## Glycos_transf_1 domain-containing protein (ALG1) in Gallus gallus

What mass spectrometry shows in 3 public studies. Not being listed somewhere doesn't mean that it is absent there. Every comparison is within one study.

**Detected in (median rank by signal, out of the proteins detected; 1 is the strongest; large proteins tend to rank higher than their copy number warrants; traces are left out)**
* liver  no. 1500 of 5300 (1 study)
* chondrogenic micromass culture  no. 2900 of 5900 (1 study)

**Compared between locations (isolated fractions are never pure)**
* migrasomes (collagen) vs cell body — Gallus gallus embryo cells — 3.2-fold higher (n=3)